# LOC100807012, Heparanase-like protein 1, Glycine max

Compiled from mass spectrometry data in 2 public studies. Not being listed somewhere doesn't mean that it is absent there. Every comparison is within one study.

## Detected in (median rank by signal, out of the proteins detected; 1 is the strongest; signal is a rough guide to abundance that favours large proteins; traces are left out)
* root [#3800 of 5500 (1 study)]
* leaf [#4800 of 7200 (1 study)]

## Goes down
* flooding (2 days) vs non-flooded, in mutant line — roots including hypocotyl of 4-day-old soybean seedlings, flooding-tolerant mutant line — 1.7x (n=3)